**Chromatin-bound proteins after acute auxin-induced SRCAP degradation in mouse embryonic stem cells**

SRCAP is a chromatin remodeler that exchanges canonical H2A for the histone variant H2A.Z at promoters and enhancers. In these mouse embryonic stem cells, endogenous SRCAP carries an auxin-inducible degron, so adding indole-3-acetic acid (IAA) causes its rapid proteasomal destruction through the co-expressed OsTIR1 receptor. Cells given 500 µM IAA for 4 hours were compared with cells kept in auxinole, which blocks degradation, and chromatin-enriched fractions from both were analysed.

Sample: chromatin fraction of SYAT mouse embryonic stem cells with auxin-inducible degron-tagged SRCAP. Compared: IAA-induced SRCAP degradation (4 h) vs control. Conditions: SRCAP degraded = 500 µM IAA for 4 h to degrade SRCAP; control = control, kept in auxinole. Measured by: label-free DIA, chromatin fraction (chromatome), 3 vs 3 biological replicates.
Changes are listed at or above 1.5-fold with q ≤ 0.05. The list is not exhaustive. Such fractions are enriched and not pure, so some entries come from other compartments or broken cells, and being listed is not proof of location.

Of 2700 proteins compared, none was higher and 1 lower in “SRCAP degraded” than in “control”.

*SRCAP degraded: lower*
gene,protein_name,fold,replicates_agreeing
Srcap,Snf2-related CREBBP activator protein,12-fold,3/3

SRCAP itself falls sharply in the chromatin fraction, which confirms that the degron depletes it effectively within 4 hours.